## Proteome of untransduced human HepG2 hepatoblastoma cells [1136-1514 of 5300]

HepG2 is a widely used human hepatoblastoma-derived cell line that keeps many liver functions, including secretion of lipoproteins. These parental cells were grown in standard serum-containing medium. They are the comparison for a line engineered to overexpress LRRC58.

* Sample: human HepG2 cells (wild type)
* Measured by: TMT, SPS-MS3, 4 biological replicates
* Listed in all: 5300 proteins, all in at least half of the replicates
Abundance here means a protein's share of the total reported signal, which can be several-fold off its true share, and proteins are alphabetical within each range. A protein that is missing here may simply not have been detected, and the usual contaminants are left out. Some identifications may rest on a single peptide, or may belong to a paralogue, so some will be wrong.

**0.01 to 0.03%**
A1CF (APOBEC1 complementation factor); ABCC2 (ATP-binding cassette sub-family C member 2); ACAD9 (Complex I assembly factor ACAD9, mitochondrial); ACADSB (Short/branched chain specific acyl-CoA dehydrogenase, mitochondrial); ACTR1A (Alpha-centractin); ACTR1B (Beta-centractin); ADD1 (Alpha-adducin); ADNP (Activity-dependent neuroprotector homeobox protein); ADSL (Adenylosuccinate lyase); AGL (Glycogen debranching enzyme); AGMAT (Guanidino acid hydrolase, mitochondrial); AGT (Angiotensinogen); AHCTF1 (Protein ELYS); AIFM2 (Ferroptosis suppressor protein 1); AK1 (Adenylate kinase isoenzyme 1); AKR1B10 (Aldo-keto reductase family 1 member B10); ANP32A (Acidic leucine-rich nuclear phosphoprotein 32 family member A); ANXA11 (Annexin A11); APOE (Apolipoprotein E); APRT (Adenine phosphoribosyltransferase); ARHGAP1 (Rho GTPase-activating protein 1); ARHGAP17 (Rho GTPase-activating protein 17); ARHGAP35 (Rho GTPase-activating protein 35); ARID1B (AT-rich interactive domain-containing protein 1B); ARID2 (AT-rich interactive domain-containing protein 2); ARL2 (ADP-ribosylation factor-like protein 2).
ARMT1 (Damage-control phosphatase ARMT1); ARPC1B (Actin-related protein 2/3 complex subunit 1B); ARPC4 (Actin-related protein 2/3 complex subunit 4); ARPC5 (Actin-related protein 2/3 complex subunit 5); ARRB1 (Beta-arrestin-1); AS3MT (Arsenite methyltransferase); ASAH1 (Acid ceramidase); ASPSCR1 (Tether containing UBX domain for GLUT4); ATAD2 (ATPase family AAA domain-containing protein 2); ATM (Serine-protein kinase ATM); ATP13A1 (Endoplasmic reticulum transmembrane helix translocase); ATP1B3 (Sodium/potassium-transporting ATPase subunit beta-3); ATP6V1C1 (V-type proton ATPase subunit C 1); BAG6 (Large proline-rich protein BAG6); BCAS2 (Pre-mRNA-splicing factor SPF27); BPTF (Nucleosome-remodeling factor subunit BPTF); BRIX1 (Ribosome biogenesis protein BRX1 homolog); BTF3 (Transcription factor BTF3); CALU (Calumenin); CAMK2G (Calcium/calmodulin-dependent protein kinase type II subunit gamma); CAPZA1 (F-actin-capping protein subunit alpha-1); CARHSP1 (Calcium-regulated heat-stable protein 1); CARS1 (Cysteine--tRNA ligase, cytoplasmic); CBR1 (Carbonyl reductase [NADPH] 1); CBX3 (Chromobox protein homolog 3); CCDC47 (PAT complex subunit CCDC47).
CDC37 (Hsp90 co-chaperone Cdc37); CDC42BPA (Serine/threonine-protein kinase MRCK alpha); CDC5L (Cell division cycle 5-like protein); CEP43 (Centrosomal protein 43); CHCHD3 (MICOS complex subunit MIC19); CHD1L (Chromodomain-helicase-DNA-binding protein 1-like); CHORDC1 (Cysteine and histidine-rich domain-containing protein 1); CLASP1 (CLIP-associating protein 1); CLUH (Clustered mitochondria protein homolog); CNPY3 (Protein canopy homolog 3); COLGALT1 (Procollagen galactosyltransferase 1); COPS4 (COP9 signalosome complex subunit 4); COPS5 (COP9 signalosome complex subunit 5); COX6B1 (Cytochrome c oxidase subunit 6B1); CPS1 (Carbamoyl-phosphate synthase [ammonia], mitochondrial); CRK (Adapter molecule crk); CRKL (Crk-like protein); CSNK2A1 (Casein kinase II subunit alpha); CSTF3 (Cleavage stimulation factor subunit 3); CTPS1 (CTP synthase 1); CUL5 (Cullin-5); CXADR (Coxsackievirus and adenovirus receptor); CYFIP2 (Cytoplasmic FMR1-interacting protein 2); CYP20A1 (Cytochrome P450 20A1); DBN1 (Drebrin); DCAF13 (DDB1- and CUL4-associated factor 13).
DCTN1 (Dynactin subunit 1); DCTPP1 (dCTP pyrophosphatase 1); DDX10 (Probable ATP-dependent RNA helicase DDX10); DDX19A (ATP-dependent RNA helicase DDX19A); DDX23 (Probable ATP-dependent RNA helicase DDX23); DDX56 (Probable ATP-dependent RNA helicase DDX56); DDX6 (Probable ATP-dependent RNA helicase DDX6); DHRS1 (Dehydrogenase/reductase SDR family member 1); DLAT (Dihydrolipoyllysine-residue acetyltransferase component of pyruvate dehydrogenase complex, mitochondrial); DLST (Dihydrolipoyllysine-residue succinyltransferase component of 2-oxoglutarate dehydrogenase complex, mitochondrial); DNAJA1 (DnaJ homolog subfamily A member 1); DNAJB11 (DnaJ homolog subfamily B member 11); DNM1L (Dynamin-1-like protein); DNPEP (Aspartyl aminopeptidase); DSG2 (Desmoglein-2); DSTN (Destrin); DYNC1LI1 (Cytoplasmic dynein 1 light intermediate chain 1); EDC4 (Enhancer of mRNA-decapping protein 4); EEFSEC (Selenocysteine-specific elongation factor); EFHD2 (EF-hand domain-containing protein D2); EHD2 (EH domain-containing protein 2); EHD4 (EH domain-containing protein 4); EIF1AX (Eukaryotic translation initiation factor 1A, X-chromosomal); EIF2B2 (Translation initiation factor eIF2B subunit beta); EIF2B3 (Translation initiation factor eIF2B subunit gamma); EIF3E (Eukaryotic translation initiation factor 3 subunit E).
EIF3J (Eukaryotic translation initiation factor 3 subunit J); EIF4B (Eukaryotic translation initiation factor 4B); ELOC (Elongin-C); EMC3 (ER membrane protein complex subunit 3); ENO2 (Gamma-enolase); EPS15L1 (Epidermal growth factor receptor substrate 15-like 1); EPS8L2 (Epidermal growth factor receptor kinase substrate 8-like protein 2); ERLIN1 (Erlin-1); FABP5 (Fatty acid-binding protein 5); FAM169A (Soluble lamin-associated protein of 75 kDa); FASTKD5 (FAST kinase domain-containing protein 5, mitochondrial); FAT1 (Protocadherin Fat 1); FBXO2 (F-box only protein 2); FDPS (Farnesyl pyrophosphate synthase); FERMT2 (Fermitin family homolog 2); FKBP7 (Peptidyl-prolyl cis-trans isomerase FKBP7); FLOT2 (Flotillin-2); FNBP1 (Formin-binding protein 1); FOXK2 (Forkhead box protein K2); G3BP2 (Ras GTPase-activating protein-binding protein 2); GAA (Lysosomal alpha-glucosidase); GALK1 (Galactokinase); GBF1 (Golgi-specific brefeldin A-resistance guanine nucleotide exchange factor 1); GCA (Grancalcin); GLRX3 (Glutaredoxin-3); GNB2 (Guanine nucleotide-binding protein G(I)/G(S)/G(T) subunit beta-2).
GNS (N-acetylglucosamine-6-sulfatase); GOLGA4 (Golgin subfamily A member 4); GOPC (Golgi-associated PDZ and coiled-coil motif-containing protein); GPHN (Gephyrin); GPX2 (Glutathione peroxidase 2); GRHPR (Glyoxylate reductase/hydroxypyruvate reductase); GRSF1 (G-rich sequence factor 1); GSS (Glutathione synthetase); GTF3C2 (General transcription factor 3C polypeptide 2); HAT1 (Histone acetyltransferase type B catalytic subunit); HAUS6 (HAUS augmin-like complex subunit 6); HBS1L (HBS1-like protein); HDAC2 (Histone deacetylase 2); HEATR3 (HEAT repeat-containing protein 3); HELLS (Lymphoid-specific helicase); HEXB (Beta-hexosaminidase subunit beta); HIBCH (3-hydroxyisobutyryl-CoA hydrolase, mitochondrial); HLA-A (HLA class I histocompatibility antigen, A alpha chain); HMGA1 (High mobility group protein HMG-I/HMG-Y); HMGN1 (Non-histone chromosomal protein HMG-14); HNRNPAB (Heterogeneous nuclear ribonucleoprotein A/B); HNRNPH3 (Heterogeneous nuclear ribonucleoprotein H3); HSD17B2 (17-beta-hydroxysteroid dehydrogenase type 2); HSDL2 (Hydroxysteroid dehydrogenase-like protein 2); HSPBP1 (Hsp70-binding protein 1); HSPG2 (Basement membrane-specific heparan sulfate proteoglycan core protein).
ILKAP (Integrin-linked kinase-associated serine/threonine phosphatase 2C); ILVBL (2-hydroxyacyl-CoA lyase 2); INTS12 (Integrator complex subunit 12); ITCH (E3 ubiquitin-protein ligase Itchy homolog); ITPA (Inosine triphosphate pyrophosphatase); IVD (Isovaleryl-CoA dehydrogenase, mitochondrial); IWS1 (Protein IWS1 homolog); JPT2 (Jupiter microtubule associated homolog 2); KANK1 (KN motif and ankyrin repeat domain-containing protein 1); KCT2 (Keratinocyte-associated transmembrane protein 2); KHDRBS1 (KH domain-containing, RNA-binding, signal transduction-associated protein 1); KIF4A (Chromosome-associated kinesin KIF4A); KYNU (Kynureninase); LANCL1 (Glutathione S-transferase LANCL1); LDHB (L-lactate dehydrogenase B chain); LGALS1 (Galectin-1); LGALSL (Galectin-related protein); LGMN (Legumain); LIMS1 (LIM and senescent cell antigen-like-containing domain protein 1); LMAN1 (Protein ERGIC-53); LMO7 (Isoform of Q8WWI1, LIM domain only protein 7); LONP1 (Lon protease homolog, mitochondrial); LRRC40 (Leucine-rich repeat-containing protein 40); LUC7L2 (Putative RNA-binding protein Luc7-like 2); LYAR (Cell growth-regulating nucleolar protein); LYPLA2 (Acyl-protein thioesterase 2).
MAGOHB (Protein mago nashi homolog 2); MAGT1 (Dolichyl-diphosphooligosaccharide--protein glycosyltransferase subunit MAGT1); MAK16 (Protein MAK16 homolog); MANF (Mesencephalic astrocyte-derived neurotrophic factor); MAOA (Amine oxidase [flavin-containing] A); MAOB (Amine oxidase [flavin-containing] B); MAPK3 (Mitogen-activated protein kinase 3); MAPRE2 (Microtubule-associated protein RP/EB family member 2); MARCKS (Myristoylated alanine-rich C-kinase substrate); MBNL1 (Muscleblind-like protein 1); MCMBP (Mini-chromosome maintenance complex-binding protein); METAP1 (Methionine aminopeptidase 1); MIX23 (Protein MIX23); MMUT (Methylmalonyl-CoA mutase, mitochondrial); MPHOSPH10 (U3 small nucleolar ribonucleoprotein protein MPP10); MRPL1 (Large ribosomal subunit protein uL1m); MRPL16 (Large ribosomal subunit protein uL16m); MRPL27 (Large ribosomal subunit protein bL27m); MRPL39 (Large ribosomal subunit protein mL39); MRPL40 (Large ribosomal subunit protein mL40); MRPL46 (Large ribosomal subunit protein mL46); MRPL9 (Large ribosomal subunit protein bL9m); MRPS23 (Small ribosomal subunit protein mS23); MRPS5 (Small ribosomal subunit protein uS5m); MT-CO2 (Cytochrome c oxidase subunit 2); MTA1 (Metastasis-associated protein MTA1).
MTA2 (Metastasis-associated protein MTA2); MTCH2 (Isoform of Q9Y6C9, Mitochondrial carrier homolog 2); MTDH (Protein LYRIC); MTOR (Serine/threonine-protein kinase mTOR); MVD (Diphosphomevalonate decarboxylase); MYDGF (Myeloid-derived growth factor); MYO1D (Unconventional myosin-Id); N4BP2L1 (NEDD4-binding protein 2-like 1); NAA25 (N-alpha-acetyltransferase 25, NatB auxiliary subunit); NAA50 (N-alpha-acetyltransferase 50); NAPG (Gamma-soluble NSF attachment protein); NAXE (NAD(P)H-hydrate epimerase); NBAS (NBAS subunit of NRZ tethering complex); NCBP1 (Nuclear cap-binding protein subunit 1); NDUFAF7 (Protein arginine methyltransferase NDUFAF7, mitochondrial); NDUFB3 (NADH dehydrogenase [ubiquinone] 1 beta subcomplex subunit 3); NDUFB5 (NADH dehydrogenase [ubiquinone] 1 beta subcomplex subunit 5, mitochondrial); NDUFS2 (NADH dehydrogenase [ubiquinone] iron-sulfur protein 2, mitochondrial); NDUFV1 (NADH dehydrogenase [ubiquinone] flavoprotein 1, mitochondrial); NEK9 (Serine/threonine-protein kinase Nek9); NID1 (Nidogen-1); NMD3 (60S ribosomal export protein NMD3); NME2 (Nucleoside diphosphate kinase B); NOC2L (Nucleolar complex protein 2 homolog); NRAS (GTPase NRas); NUP188 (Nucleoporin NUP188).
NUP205 (Nuclear pore complex protein Nup205); NUP50 (Nuclear pore complex protein Nup50); NUP85 (Nuclear pore complex protein Nup85); NUP88 (Nuclear pore complex protein Nup88); OSTC (Oligosaccharyltransferase complex subunit OSTC); PABPN1 (Polyadenylate-binding protein 2); PANK4 (4'-phosphopantetheine phosphatase); PAPSS1 (Bifunctional 3'-phosphoadenosine 5'-phosphosulfate synthase 1); PDAP1 (28 kDa heat- and acid-stable phosphoprotein); PDLIM5 (PDZ and LIM domain protein 5); PECR (Peroxisomal trans-2-enoyl-CoA reductase); PEG10 (Isoform of Q86TG7, Retrotransposon-derived protein PEG10); PES1 (Pescadillo homolog); PHKB (Phosphorylase b kinase regulatory subunit beta); PI4K2A (Phosphatidylinositol 4-kinase type 2-alpha); PLBD2 (Putative phospholipase B-like 2); PLCG1 (1-phosphatidylinositol 4,5-bisphosphate phosphodiesterase gamma-1); PLD1 (Phospholipase D1); PLXNB2 (Plexin-B2); PMM2 (Phosphomannomutase 2); PMPCA (Mitochondrial-processing peptidase subunit alpha); POFUT1 (GDP-fucose protein O-fucosyltransferase 1); POFUT2 (GDP-fucose protein O-fucosyltransferase 2); POLR1B (DNA-directed RNA polymerase I subunit RPA2); POLR2A (DNA-directed RNA polymerase II subunit RPB1); POLR3A (DNA-directed RNA polymerase III subunit RPC1).
PPIL2 (RING-type E3 ubiquitin-protein ligase PPIL2); PPP1R7 (Protein phosphatase 1 regulatory subunit 7); PPP2CB (Serine/threonine-protein phosphatase 2A catalytic subunit beta isoform); PPP4C (Serine/threonine-protein phosphatase 4 catalytic subunit); PPP6C (Serine/threonine-protein phosphatase 6 catalytic subunit); PRKRA (Interferon-inducible double-stranded RNA-dependent protein kinase activator A); PRP4K (Serine/threonine-protein kinase PRP4 homolog); PRPF31 (U4/U6 small nuclear ribonucleoprotein Prp31); PRPF4 (U4/U6 small nuclear ribonucleoprotein Prp4); PSIP1 (PC4 and SFRS1-interacting protein); PSMB10 (Proteasome subunit beta type-10); PSMB7 (Proteasome subunit beta type-7); PSMD14 (26S proteasome non-ATPase regulatory subunit 14); PSME3 (Proteasome activator complex subunit 3); PSPC1 (Paraspeckle component 1); PTPA (Serine/threonine-protein phosphatase 2A activator); RAB1A (Ras-related protein Rab-1A); RAB2B (Ras-related protein Rab-2B); RAD50 (DNA repair protein RAD50); RALB (Ras-related protein Ral-B); RANBP6 (Ran-binding protein 6); RAVER1 (Isoform of Q8IY67, Ribonucleoprotein PTB-binding 1); RBM25 (RNA-binding protein 25); RDX (Radixin); RETSAT (All-trans-retinol 13,14-reductase); RFC5 (Replication factor C subunit 5).
RIF1 (Telomere-associated protein RIF1); RNH1 (Ribonuclease inhibitor); RNMT (mRNA cap guanine-N(7) methyltransferase); RPL10 (Large ribosomal subunit protein uL16); RPL35A (Large ribosomal subunit protein eL33); RPS14 (Small ribosomal subunit protein uS11); RPS20 (Small ribosomal subunit protein uS10); RPS5 (Small ribosomal subunit protein uS7); RRM2 (Ribonucleoside-diphosphate reductase subunit M2); RRP1B (Ribosomal RNA processing protein 1 homolog B); SCARB2 (Lysosome membrane protein 2); SCLY (Selenocysteine lyase); SCO1 (Protein SCO1 homolog, mitochondrial); SELENBP1 (Methanethiol oxidase); SERPINB1 (Leukocyte elastase inhibitor); SERPINB9 (Serpin B9); SF3A2 (Splicing factor 3A subunit 2); SFN (14-3-3 protein sigma); SGTA (Small glutamine-rich tetratricopeptide repeat-containing protein alpha); SIN3A (Paired amphipathic helix protein Sin3a); SKIC3 (Superkiller complex protein 3); SLC25A15 (Mitochondrial ornithine transporter 1); SLC25A6 (ADP/ATP translocase 3); SLC35B2 (Adenosine 3'-phospho 5'-phosphosulfate transporter 1); SLC39A7 (Zinc transporter SLC39A7); SMARCC1 (SWI/SNF complex subunit SMARCC1).
SMARCC2 (SWI/SNF complex subunit SMARCC2); SMPD4 (Sphingomyelin phosphodiesterase 4); SNAP23 (Synaptosomal-associated protein 23); SNRNP40 (U5 small nuclear ribonucleoprotein 40 kDa protein); SNRPC (U1 small nuclear ribonucleoprotein C); SNW1 (SNW domain-containing protein 1); SOD1 (Superoxide dismutase [Cu-Zn]); SOWAHC (Ankyrin repeat domain-containing protein SOWAHC); SPTLC1 (Serine palmitoyltransferase 1); SRP14 (Signal recognition particle 14 kDa protein); SRPRB (Signal recognition particle receptor subunit beta); SRRM1 (Serine/arginine repetitive matrix protein 1); SRSF4 (Serine/arginine-rich splicing factor 4); SSR4 (Translocon-associated protein subunit delta); STAT5B (Signal transducer and activator of transcription 5B); STK4 (Serine/threonine-protein kinase 4); STRN3 (Striatin-3); SULT1A4 (Sulfotransferase 1A4); SULT2A1 (Sulfotransferase 2A1); SYNE2 (Nesprin-2); TAGLN2 (Transgelin-2); TCEA1 (Transcription elongation factor A protein 1); TFB2M (Dimethyladenosine transferase 2, mitochondrial); TGFBR2 (TGF-beta receptor type-2); THOC1 (THO complex subunit 1); THOC5 (THO complex subunit 5).
TJP1 (Tight junction protein 1); TMA7 (Translation machinery-associated protein 7); TMEM214 (Transmembrane protein 214); TMPO (Lamina-associated polypeptide 2, isoform alpha); TNS3 (Tensin-3); TOLLIP (Toll-interacting protein); TP53BP1 (TP53-binding protein 1); TPD52 (Tumor protein D52); TPM4 (Tropomyosin alpha-4 chain); TPMT (Thiopurine S-methyltransferase); TPT1 (Translationally-controlled tumor protein); TRIM24 (Transcription intermediary factor 1-alpha); TRIR (Telomerase RNA component interacting RNase); TRMT10C (tRNA methyltransferase 10 homolog C); TRUB1 (Pseudouridylate synthase TRUB1); TST (Thiosulfate sulfurtransferase); TTC38 (Tetratricopeptide repeat protein 38); TUBA1C (Tubulin alpha-1C chain); TUBA4A (Tubulin alpha-4A chain); TXLNA (Alpha-taxilin); UBAP2L (Ubiquitin-associated protein 2-like); UBE2I (SUMO-conjugating enzyme UBC9); UBE2K (Ubiquitin-conjugating enzyme E2 K); UBE3A (Ubiquitin-protein ligase E3A); UBXN1 (UBX domain-containing protein 1); UFD1 (Ubiquitin recognition factor in ER-associated degradation protein 1).
UGT2A3 (UDP-glucuronosyltransferase 2A3); URB1 (Nucleolar pre-ribosomal-associated protein 1); USP34 (Ubiquitin carboxyl-terminal hydrolase 34); UTP15 (U3 small nucleolar RNA-associated protein 15 homolog); VASP (Vasodilator-stimulated phosphoprotein); VBP1 (Prefoldin subunit 3); VPS29 (Vacuolar protein sorting-associated protein 29); VPS33A (Vacuolar protein sorting-associated protein 33A); VPS4B (Vacuolar protein sorting-associated protein 4B); VRK1 (Serine/threonine-protein kinase VRK1); WDR26 (WD repeat-containing protein 26); WDR5 (WD repeat-containing protein 5); WDR75 (WD repeat-containing protein 75); ZMPSTE24 (CAAX prenyl protease 1 homolog); ZW10 (Centromere/kinetochore protein zw10 homolog).